**Trypanosoma cruzi Ubiquinone biosynthesis O-methyltransferase, mitochondrial (TCDM_00051)**

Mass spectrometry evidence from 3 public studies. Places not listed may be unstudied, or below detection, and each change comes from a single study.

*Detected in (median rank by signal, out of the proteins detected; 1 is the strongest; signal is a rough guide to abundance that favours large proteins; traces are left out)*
- cultured cells  no. 860 of 3200 (3 studies, 670 to 900)
- cultured cells (Trypanosoma cruzi with Rattus norvegicus)  no. 940 of 3100 (1 study)
- cultured cells  no. 1200 of 1900 (1 study)